Parkeol synthase (Os11g0189600), Oryza sativa

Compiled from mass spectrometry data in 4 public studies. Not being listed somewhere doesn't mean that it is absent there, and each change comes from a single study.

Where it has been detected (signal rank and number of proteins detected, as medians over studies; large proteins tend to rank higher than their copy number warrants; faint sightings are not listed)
* shoot (Oryza sativa with Rhizoctonia solani) [no. 1100 of 4300 (1 study)]
* shoot [no. 1200 of 4300 (1 study)]
* leaf [no. 2200 of 5300 (2 studies, 1600 to 2800)]

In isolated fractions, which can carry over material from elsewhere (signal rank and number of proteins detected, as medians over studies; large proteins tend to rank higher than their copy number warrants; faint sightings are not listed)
* shoot, extracellular vesicles [no. 640 of 3900 (1 study)]
* shoot, extracellular vesicles (Oryza sativa with Rhizoctonia solani) [no. 740 of 3300 (1 study)]
* leaf, plasma membrane [no. 610 of 2000 (1 study)]